## Oryctolagus cuniculus PSMD2, 26S proteasome non-ATPase regulatory subunit 2

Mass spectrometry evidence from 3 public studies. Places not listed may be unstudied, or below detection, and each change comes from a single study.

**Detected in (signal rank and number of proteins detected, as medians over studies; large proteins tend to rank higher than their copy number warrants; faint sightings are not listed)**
  heart left ventricle  #320 of 4300 (1 study)
  liver (Oryctolagus cuniculus with Rabbit haemorrhagic disease virus)  #400 of 1200 (1 study)
  liver  #540 of 1100 (1 study)

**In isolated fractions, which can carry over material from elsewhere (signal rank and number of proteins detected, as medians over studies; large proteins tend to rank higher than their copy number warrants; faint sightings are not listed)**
  brain, extracellular vesicles  #440 of 1600 (1 study)